## XELAEV_18027277mg (Midasin), Xenopus laevis [A0A974HJW6]

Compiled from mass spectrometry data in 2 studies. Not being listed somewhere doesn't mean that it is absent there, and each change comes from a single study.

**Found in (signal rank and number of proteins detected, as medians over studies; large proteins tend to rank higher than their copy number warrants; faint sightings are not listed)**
oocytes; no. 1700 of 5100 (1 study)

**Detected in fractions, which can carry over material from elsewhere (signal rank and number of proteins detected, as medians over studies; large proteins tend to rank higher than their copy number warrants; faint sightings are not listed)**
egg extract, chromatin; no. 300 of 1100 (1 study)

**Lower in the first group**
UV-C irradiated DNA vs untreated DNA, in sperm chromatin re-isolated from Xenopus laevis egg extract: 1.6× (n=4)

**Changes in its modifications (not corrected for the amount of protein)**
S3594 phosphorylation (A0A974HJW6): Gwl depletion vs control antibody, at germinal vesicle breakdown, in progesterone-matured Xenopus laevis oocytes injected with HA-TRIM21 mRNA: quantified only in control GVBD (n=5)
S3594 phosphorylation (A0A974HJW6): Gwl depletion vs control antibody, 4 h after germinal vesicle breakdown, in progesterone-matured Xenopus laevis oocytes injected with HA-TRIM21 mRNA: quantified only in control GVBD+4h (n=5)
S5232 phosphorylation (A0A974HJW6): Gwl depletion vs control antibody, 4 h after germinal vesicle breakdown, in progesterone-matured Xenopus laevis oocytes injected with HA-TRIM21 mRNA: 5.3× lower (n=5)